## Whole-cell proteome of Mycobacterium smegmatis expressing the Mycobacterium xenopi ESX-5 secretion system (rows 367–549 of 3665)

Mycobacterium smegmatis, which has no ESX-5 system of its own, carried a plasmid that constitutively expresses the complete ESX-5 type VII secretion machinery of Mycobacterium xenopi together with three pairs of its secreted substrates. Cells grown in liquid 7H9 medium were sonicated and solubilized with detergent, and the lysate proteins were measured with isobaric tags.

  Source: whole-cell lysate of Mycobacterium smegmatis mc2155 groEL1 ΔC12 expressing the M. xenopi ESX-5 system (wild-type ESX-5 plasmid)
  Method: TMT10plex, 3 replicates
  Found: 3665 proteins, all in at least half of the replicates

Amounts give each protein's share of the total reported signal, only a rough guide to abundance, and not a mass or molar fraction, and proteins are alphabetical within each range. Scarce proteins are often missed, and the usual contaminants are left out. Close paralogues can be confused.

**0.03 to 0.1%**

| gene | accession | protein name | matched species |
| --- | --- | --- | --- |
| aroC | A0QWQ9 | Chorismate synthase | Mycolicibacterium smegmatis |
| aroG | A0R033 | Phospho-2-dehydro-3-deoxyheptonate aldolase AroG | Mycolicibacterium smegmatis |
| cheR | A0R3Q0 | CheR methyltransferase, SAM binding domain protein | Mycolicibacterium smegmatis |
| coaBC | A0QWT2 | Coenzyme A biosynthesis bifunctional protein CoaBC | Mycolicibacterium smegmatis |
| cobA | A0QVL7 | Uroporphyrin-III C-methyltransferase | Mycolicibacterium smegmatis |
| cysD | A0R242 | Sulfate adenylyltransferase subunit 2 | Mycolicibacterium smegmatis |
| dapB | A0QVR3 | 4-hydroxy-tetrahydrodipicolinate reductase | Mycolicibacterium smegmatis |
| der | A0QYP9 | GTPase Der | Mycolicibacterium smegmatis |
| dgt | O52199 | Deoxyguanosinetriphosphate triphosphohydrolase-like protein | Mycolicibacterium smegmatis |
| dnaG | O52200 | DNA primase | Mycolicibacterium smegmatis |
| dnaX | A0R5R6 | DNA polymerase III subunit gamma/tau | Mycolicibacterium smegmatis |
| dprE1 | A0R607 | Decaprenylphosphoryl-beta-D-ribose oxidase | Mycolicibacterium smegmatis |
| eccC3 | A0QQ40 | ESX-3 secretion system protein EccC3 | Mycolicibacterium smegmatis |
| edd | A0QP89 | Phosphogluconate dehydratase | Mycolicibacterium smegmatis |
| efp | A0QWR4 | Elongation factor P | Mycolicibacterium smegmatis |
| eno | A0R3B8 | Enolase | Mycolicibacterium smegmatis |
| folD | A0QSY5 | Bifunctional protein FolD | Mycolicibacterium smegmatis |
| folE | A0R587 | GTP cyclohydrolase 1 | Mycolicibacterium smegmatis |
| frr | A0QVE0 | Ribosome-recycling factor | Mycolicibacterium smegmatis |
| ftsZ | A0R012 | Cell division protein FtsZ | Mycolicibacterium smegmatis |
| gabD2 | A0R4Q0 | Putative succinate-semialdehyde dehydrogenase [NADP(+)] | Mycolicibacterium smegmatis |
| glgE | Q9RP48 | Alpha-1,4-glucan:maltose-1-phosphate maltosyltransferase | Mycolicibacterium smegmatis |
| glmU | A0R3C7 | Bifunctional protein GlmU | Mycolicibacterium smegmatis |
| gpmA | A0QR00 | 2,3-bisphosphoglycerate-dependent phosphoglycerate mutase | Mycolicibacterium smegmatis |
| guaA | A0QSV0 | GMP synthase [glutamine-hydrolyzing] | Mycolicibacterium smegmatis |
| hemA | A0QR17 | Glutamyl-tRNA reductase | Mycolicibacterium smegmatis |
| hisG | A0QZX1 | ATP phosphoribosyltransferase | Mycolicibacterium smegmatis |
| hybC | A0QUM7 | Hydrogenase-2, large subunit | Mycolicibacterium smegmatis |
| ilvB | A0QUX6 | Acetolactate synthase | Mycolicibacterium smegmatis |
| ilvE | A0R066 | Branched-chain-amino-acid aminotransferase | Mycolicibacterium smegmatis |
| iscS | A0QRU5 | Cysteine desulfurase IscS | Mycolicibacterium smegmatis |
| ispG | A0QVH9 | 4-hydroxy-3-methylbut-2-en-1-yl diphosphate synthase (flavodoxin) | Mycolicibacterium smegmatis |
| ksdD | A0R4S9 | 3-oxosteroid 1-dehydrogenase | Mycolicibacterium smegmatis |
| ksgA | A0R3D9 | Ribosomal RNA small subunit methyltransferase A | Mycolicibacterium smegmatis |
| leuB | A0QUY3 | 3-isopropylmalate dehydrogenase | Mycolicibacterium smegmatis |
| lprG | A0QWU8 | Lipoarabinomannan carrier protein LprG | Mycolicibacterium smegmatis |
| menB | A0QRD3 | 1,4-dihydroxy-2-naphthoyl-CoA synthase | Mycolicibacterium smegmatis |
| metZ | A0QQI7 | O-succinylhomoserine sulfhydrylase | Mycolicibacterium smegmatis |
| mmpl4a | A0QPF6 | Mmp14a protein | Mycolicibacterium smegmatis |
| MSMEG_0019 | A0QNF1 | Amino acid adenylation | Mycolicibacterium smegmatis |
| MSMEG_0033 | A0QNG5 | Protein phosphatase 2C | Mycolicibacterium smegmatis |
| MSMEG_0102 | A0QNN0 | Putative acyl-CoA dehydrogenase | Mycolicibacterium smegmatis |
| MSMEG_0220 | A0QNZ7 | Monoacylglycerol lipase | Mycolicibacterium smegmatis |
| MSMEG_0239 | A0QP16 | O-acetylhomoserine/O-acetylserine sulfhydrylase | Mycolicibacterium smegmatis |
| MSMEG_0369 | A0QPE4 | DUF4194 domain-containing protein | Mycolicibacterium smegmatis |
| MSMEG_0373 | A0QPE8 | 3-ketoacyl-CoA thiolase | Mycolicibacterium smegmatis |
| MSMEG_0387 | A0QPG2 | Rmt2 protein | Mycolicibacterium smegmatis |
| MSMEG_0391 | A0QPG6 | Rmt3 protein | Mycolicibacterium smegmatis |
| MSMEG_0464 | A0QPP0 | Phosphomethylpyrimidine kinase | Mycolicibacterium smegmatis |
| MSMEG_0539 | A0QPW2 | Transcriptional regulator, Crp/Fnr family protein | Mycolicibacterium smegmatis |
| MSMEG_0599 | A0QQ22 | Acyl-CoA synthase | Mycolicibacterium smegmatis |
| MSMEG_0603 | A0QQ26 | Putative acyl-CoA dehydrogenase | Mycolicibacterium smegmatis |
| MSMEG_0633 | A0QQ56 | PAP2 superfamily protein | Mycolicibacterium smegmatis |
| MSMEG_0639 | A0QQ61 | Oligopeptide transport ATP-binding protein AppF | Mycolicibacterium smegmatis |
| MSMEG_0688 | A0QQA8 | Aspartate aminotransferase | Mycolicibacterium smegmatis |
| MSMEG_0740 | A0QQF8 | Glycosyl hydrolase family protein 76 | Mycolicibacterium smegmatis |
| MSMEG_0863 | A0QQS8 | Short chain dehydrogenase | Mycolicibacterium smegmatis |
| MSMEG_0866 | A0QQT2 | DNA or RNA helicase of superfamily protein II | Mycolicibacterium smegmatis |
| MSMEG_0876 | A0QQU2 | Short chain dehydrogenase | Mycolicibacterium smegmatis |
| MSMEG_0889 | A0QQV4 | Aldehyde dehydrogenase | Mycolicibacterium smegmatis |
| MSMEG_0917 | A0QQY2 | Transmembrane protein | Mycolicibacterium smegmatis |
| MSMEG_0930 | A0QQZ5 | Serine 3-dehydrogenase | Mycolicibacterium smegmatis |
| MSMEG_0939 | A0QR04 | Ppx/GppA phosphatase family protein | Mycolicibacterium smegmatis |
| MSMEG_1046 | A0QRA5 | ABC-type molybdenum transport system, ATPase component | Mycolicibacterium smegmatis |
| MSMEG_1133 | A0QRI9 | Bifunctional short chain isoprenyl diphosphate synthase | Mycolicibacterium smegmatis |
| MSMEG_1243 | A0QRU6 | DUF4007 domain-containing protein | Mycolicibacterium smegmatis |
| MSMEG_1247 | A0QRV0 | DUF3320 domain-containing protein | Mycolicibacterium smegmatis |
| MSMEG_1254 | A0QRV7 | DEAD/DEAH box helicase | Mycolicibacterium smegmatis |
| MSMEG_1265 | A0QRW8 | Uncharacterized protein | Mycolicibacterium smegmatis |
| MSMEG_1341 | A0QS41 | MaoC family protein | Mycolicibacterium smegmatis |
| MSMEG_1547 | A0QSP1 | Glycerol dehydratase large subunit | Mycolicibacterium smegmatis |
| MSMEG_1604 | A0QSU5 | FAD dependent oxidoreductase | Mycolicibacterium smegmatis |
| MSMEG_1735 | A0QT69 | Dihydrolipoamide dehydrogenase | Mycolicibacterium smegmatis |
| MSMEG_1834 | A0QTG6 | Phosphomannomutase/phosphoglucomutase | Mycolicibacterium smegmatis |
| MSMEG_1943 | A0QTS0 | ATP-dependent DNA helicase | Mycolicibacterium smegmatis |
| MSMEG_1996 | A0QTX2 | N5,N10-methylenetetrahydromethanopterin reductase-related protein | Mycolicibacterium smegmatis |
| MSMEG_2026 | A0QU00 | Short chain dehydrogenase | Mycolicibacterium smegmatis |
| MSMEG_2033 | A0QU07 | Oxidoreductase, zinc-binding dehydrogenase family protein | Mycolicibacterium smegmatis |
| MSMEG_2163 | A0QUC9 | Aldehyde dehydrogenase | Mycolicibacterium smegmatis |
| MSMEG_2225 | A0QUI9 | Transcriptional regulator, TetR family protein | Mycolicibacterium smegmatis |
| MSMEG_2410 | A0QV12 | Putative serine-threonine protein kinase | Mycolicibacterium smegmatis |
| MSMEG_2593 | A0QVJ2 | Gnat-family protein acetyltransferase | Mycolicibacterium smegmatis |
| MSMEG_2641 | A0QVP0 | Enoyl-CoA hydratase | Mycolicibacterium smegmatis |
| MSMEG_2657 | A0QVQ6 | Peptidase, M16 family protein | Mycolicibacterium smegmatis |
| MSMEG_2679 | A0QVS6 | Winged helix-turn-helix domain-containing protein | Mycolicibacterium smegmatis |
| MSMEG_2752 | A0QVZ5 | RNA polymerase sigma factor | Mycobacterium smegmatis |
| MSMEG_2773 | A0QW16 | Putative RNA methyltransferase | Mycolicibacterium smegmatis |
| MSMEG_2788 | A0QW31 | ATP/GTP-binding integral membrane protein | Mycolicibacterium smegmatis |
| MSMEG_2826 | A0QW62 | PIN like domain-containing protein | Mycolicibacterium smegmatis |
| MSMEG_2929 | A0QWG0 | Thioesterase family protein | Mycolicibacterium smegmatis |
| MSMEG_3079 | A0QWV7 | Nucleotide-binding protein MSMEG_3079/MSMEI_3001 | Mycolicibacterium smegmatis |
| MSMEG_3140 | A0QX17 | ABC transporter ATP-binding protein, possibly in EF-3 subfamily protein | Mycolicibacterium smegmatis |
| MSMEG_3149 | A0QX26 | VWFA domain-containing protein | Mycolicibacterium smegmatis |
| MSMEG_3155 | A0QX32 | Band 7 protein | Mycolicibacterium smegmatis |
| MSMEG_3250 | A0QXC3 | ABC transporter, ATP-binding protein | Mycolicibacterium smegmatis |
| MSMEG_3375 | A0QXP3 | Alcohol dehydrogenase | Mycolicibacterium smegmatis |
| MSMEG_3532 | A0QY48 | Serine/threonine dehydratase family protein | Mycolicibacterium smegmatis |
| MSMEG_3574 | A0QY89 | TPR domain protein | Mycolicibacterium smegmatis |
| MSMEG_3602 | A0QYB7 | Ribose transport ATP-binding protein RbsA | Mycolicibacterium smegmatis |
| MSMEG_3641 | A0QYF6 | VWFA domain-containing protein | Mycolicibacterium smegmatis |
| MSMEG_3655 | A0QYH0 | ABC transporter, permease/ATP-binding protein | Mycolicibacterium smegmatis |
| MSMEG_3663 | A0QYH8 | Oxidoreductase | Mycolicibacterium smegmatis |
| MSMEG_3667 | A0QYI2 | Carboxylic ester hydrolase | Mycolicibacterium smegmatis |
| MSMEG_3689 | A0QYK4 | Sodium:solute symporter | Mycolicibacterium smegmatis |
| MSMEG_3754 | A0QYR3 | TPR-repeat-containing protein | Mycolicibacterium smegmatis |
| MSMEG_3768 | A0QYS4 | Macrolide-transport ATP-binding protein abc transporter | Mycolicibacterium smegmatis |
| MSMEG_3848 | A0QZ01 | Carboxylic ester hydrolase | Mycolicibacterium smegmatis |
| MSMEG_3873 | A0QZ26 | Cobalamin biosynthesis protein cobIJ | Mycolicibacterium smegmatis |
| MSMEG_3885 | A0QZ38 | DEAD/DEAH box helicase | Mycolicibacterium smegmatis |
| MSMEG_3945 | A0QZ96 | Universal stress protein family protein | Mycolicibacterium smegmatis |
| MSMEG_4084 | A0QZM8 | Putative acyl-CoA dehydrogenase | Mycolicibacterium smegmatis |
| MSMEG_4192 | A0QZY3 | DUF3090 domain-containing protein | Mycolicibacterium smegmatis |
| MSMEG_4237 | A0R026 | Probable conserved transmembrane protein | Mycolicibacterium smegmatis |
| MSMEG_4280 | A0R070 | Short chain dehydrogenase | Mycolicibacterium smegmatis |
| MSMEG_4296 | A0R085 | Protease | Mycolicibacterium smegmatis |
| MSMEG_4299 | A0R088 | Enoyl-CoA hydratase/isomerase | Mycolicibacterium smegmatis |
| MSMEG_4301 | A0R090 | Acyl-CoA synthase | Mycolicibacterium smegmatis |
| MSMEG_4327 | A0R0B4 | 3-oxoacyl-[acyl-carrier-protein] synthase 1 | Mycolicibacterium smegmatis |
| MSMEG_4533 | A0R0W7 | Sulfate-binding protein | Mycolicibacterium smegmatis |
| MSMEG_4560 | A0R0Z3 | Periplasmic binding protein | Mycolicibacterium smegmatis |
| MSMEG_4668 | A0R193 | Oxidoreductase alpha (Molybdopterin) subunit | Mycolicibacterium smegmatis |
| MSMEG_4703 | A0R1C6 | Glycerol-3-phosphate acyltransferase | Mycolicibacterium smegmatis |
| MSMEG_4723 | A0R1E5 | Helicase HerA-like C-terminal domain-containing protein | Mycolicibacterium smegmatis |
| MSMEG_4753 | A0R1H3 | Antioxidant, AhpC/TSA family protein | Mycolicibacterium smegmatis |
| MSMEG_4896 | A0R1W4 | Non-ribosomal peptide synthetase | Mycolicibacterium smegmatis |
| MSMEG_4920 | A0R1Y7 | Probable acetyl-CoA acetyltransferase | Mycolicibacterium smegmatis |
| MSMEG_5037 | A0R298 | Oxidoreductase, FAD-binding | Mycolicibacterium smegmatis |
| MSMEG_5058 | A0R2C0 | ABC transporter, ATP-binding protein SugC | Mycolicibacterium smegmatis |
| MSMEG_5088 | A0R2F0 | Tetratricopeptide repeat family protein | Mycolicibacterium smegmatis |
| MSMEG_5126 | A0R2I4 | FO synthase | Mycolicibacterium smegmatis |
| MSMEG_5183 | A0R2P1 | 3-Hydroxyacyl-CoA dehydrogenase | Mycolicibacterium smegmatis |
| MSMEG_5246 | A0R2V4 | NAD(P)H nitroreductase acg | Mycolicibacterium smegmatis |
| MSMEG_5250 | A0R2V8 | CalR9 protein | Mycolicibacterium smegmatis |
| MSMEG_5265 | A0R2X3 | Putative cystathionine gamma-synthase | Mycolicibacterium smegmatis |
| MSMEG_5277 | A0R2Y5 | Probable enoyl-CoA hydratase | Mycolicibacterium smegmatis |
| MSMEG_5308 | A0R316 | Seven-bladed beta-propeller protein MSMEG_5308 | Mycolicibacterium smegmatis |
| MSMEG_5442 | A0R3E3 | Glutamate dehydrogenase | Mycolicibacterium smegmatis |
| MSMEG_5706 | A0R451 | DNA or RNA helicase of superfamily protein II | Mycolicibacterium smegmatis |
| MSMEG_5721 | A0R466 | Acetyl-CoA acetyltransferase | Mycolicibacterium smegmatis |
| MSMEG_5725 | A0R470 | PLP-dependent aminotransferases | Mycolicibacterium smegmatis |
| MSMEG_5935 | A0R4S3 | ATP-dependent DNA helicase | Mycolicibacterium smegmatis |
| MSMEG_6024 | A0R511 | Acetoacetyl-CoA synthase | Mycolicibacterium smegmatis |
| MSMEG_6073 | A0R557 | Uncharacterized tRNA/rRNA methyltransferase MSMEG_6073/MSMEI_5913 | Mycolicibacterium smegmatis |
| MSMEG_6182 | A0R5G4 | Transmembrane protein | Mycolicibacterium smegmatis |
| MSMEG_6193 | A0R5H5 | Anion-transporting ATPase | Mycolicibacterium smegmatis |
| MSMEG_6195 | A0R5H6 | Ion-transporting ATPase | Mycolicibacterium smegmatis |
| MSMEG_6219 | A0R5K0 | ATPase family protein associated with various cellular activities (AAA) | Mycolicibacterium smegmatis |
| MSMEG_6282 | A0R5R3 | KanY protein | Mycolicibacterium smegmatis |
| MSMEG_6283 | A0R5R4 | FAD binding domain protein | Mycolicibacterium smegmatis |
| MSMEG_6362 | A0R5Y8 | Quinone oxidoreductase | Mycolicibacterium smegmatis |
| MSMEG_6366 | A0R5Z1 | O-antigen export system, ATP-binding protein | Mycolicibacterium smegmatis |
| MSMEG_6387 | A0R612 | Probable arabinosyltransferase A | Mycolicibacterium smegmatis |
| MSMEG_6388 | A0R613 | Probable arabinosyltransferase B | Mycolicibacterium smegmatis |
| MSMEG_6389 | A0R614 | Probable arabinosyltransferase A | Mycolicibacterium smegmatis |
| MSMEG_6434 | A0R659 | Uncharacterized protein | Mycolicibacterium smegmatis |
| MSMEG_6602 | A0R6M5 | Oxidoreductase | Mycolicibacterium smegmatis |
| MSMEG_6772 | A0R742 | Homoserine O-acetyltransferase | Mycolicibacterium smegmatis |
| MSMEG_6926 | A0R7I2 | tRNA adenylyltransferase | Mycolicibacterium smegmatis |
| murG | A0R016 | UDP-N-acetylglucosamine--N-acetylmuramyl-(pentapeptide) pyrophosphoryl-undecaprenol N-acetylglucosamine transferase | Mycolicibacterium smegmatis |
| mutA | A0QX35 | Methylmalonyl-CoA mutase, small subunit | Mycolicibacterium smegmatis |
| nadE | A0R143 | Glutamine-dependent NAD(+) synthetase | Mycolicibacterium smegmatis |
| panC | A0R580 | Pantothenate synthetase | Mycolicibacterium smegmatis |
| pgm | A0QUA6 | Phosphoglucomutase, alpha-D-glucose phosphate-specific | Mycolicibacterium smegmatis |
| prcA | A0QZ46 | Proteasome subunit alpha | Mycolicibacterium smegmatis |
| pstB | A0R4C0 | Phosphate import ATP-binding protein PstB | Mycolicibacterium smegmatis |
| purD | A0R4J1 | Phosphoribosylamine--glycine ligase | Mycolicibacterium smegmatis |
| purK | A0QTF2 | N5-carboxyaminoimidazole ribonucleotide synthase | Mycolicibacterium smegmatis |
| purM | A0R4D8 | Phosphoribosylformylglycinamidine cyclo-ligase | Mycolicibacterium smegmatis |
| pyrE | A0R6E5 | Orotate phosphoribosyltransferase | Mycolicibacterium smegmatis |
| rmlB | A0QSK6 | dTDP-glucose 4,6-dehydratase | Mycolicibacterium smegmatis |
| rplL | A0QS63 | 50S ribosomal protein L7/L12 | Mycolicibacterium smegmatis |
| rpmC | A0QSD9 | Large ribosomal subunit protein uL29 | Mycolicibacterium smegmatis |
| rsmH | A0R024 | Ribosomal RNA small subunit methyltransferase H | Mycolicibacterium smegmatis |
| secD | A0QWJ2 | Protein translocase subunit SecD | Mycolicibacterium smegmatis |
| secY | A0QSH7 | Protein translocase subunit SecY | Mycolicibacterium smegmatis |
| ssb | Q9AFI5 | Single-stranded DNA-binding protein | Mycolicibacterium smegmatis |
| sufC | A0QX01 | FeS assembly ATPase SufC | Mycolicibacterium smegmatis |
| sufD | A0QX00 | FeS assembly protein SufD | Mycolicibacterium smegmatis |
| thiE | A0QQK7 | Thiamine-phosphate synthase | Mycolicibacterium smegmatis |
| tig | A0R199 | Trigger factor | Mycolicibacterium smegmatis |
| tpiA | A0QWW4 | Triosephosphate isomerase | Mycolicibacterium smegmatis |
| trpB | A0QX96 | Tryptophan synthase beta chain | Mycolicibacterium smegmatis |
| uvrC | A0QWV6 | UvrABC system protein C | Mycolicibacterium smegmatis |